## Cisplatin-treated repopulating versus vehicle-treated central small cell lung cancer lesions in Nfib-driven mice

Mice that carry Rb1 and Trp53 deletions plus extra Nfib develop small cell lung cancer and were given cisplatin or vehicle. In the treated lungs, the central tumor regions are refilled by E-cadherin-high tumor cells, whereas in untreated lungs these regions are made up mostly of E-cadherin-negative cells. The comparison therefore reflects both the drug and the selection of a different tumor population.

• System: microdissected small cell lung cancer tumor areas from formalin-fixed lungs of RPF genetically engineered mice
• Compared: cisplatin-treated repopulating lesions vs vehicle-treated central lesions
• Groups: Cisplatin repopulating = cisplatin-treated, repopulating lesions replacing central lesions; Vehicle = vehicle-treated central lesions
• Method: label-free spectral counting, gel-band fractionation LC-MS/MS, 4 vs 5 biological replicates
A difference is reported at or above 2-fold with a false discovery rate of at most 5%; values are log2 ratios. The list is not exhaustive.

Of 5185 proteins compared, 1 was higher and 12 lower in “Cisplatin repopulating” than in “Vehicle”.

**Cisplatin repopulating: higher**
Gene	Log2 fold change	Same direction in
Serpine1	+3.2	4/4

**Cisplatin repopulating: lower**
Gene name	Log2 fold change	Same direction in
Dcx	-4.4	4/4
Gpc1	-3.5	4/4
Syt1/Syt5	-3.1	4/4
Ncaph	-2.7	4/4
Vat1l	-2.6	4/4
Tagln3	-2.5	4/4
Epb41	-2.3	4/4
Rrm2/Rrm2b	-2.1	4/4
Smarcd1	-2.0	4/4
Smc2	-1.0	4/4

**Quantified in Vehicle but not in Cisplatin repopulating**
Gene	Replicates detected
Ephb2/Ephb1	5/5
Bcat1	5/5

Most of the proteins lower after treatment belong to neuronal migration and synapse biology (doublecortin, synaptotagmin, transgelin-3, EphB2) or to DNA replication and mitosis (condensin subunits, RRM2, SMC2). This fits the loss of the proliferative, neuronal-like tumor population. The same shift appears in the peripheral lesions of cisplatin-treated mice.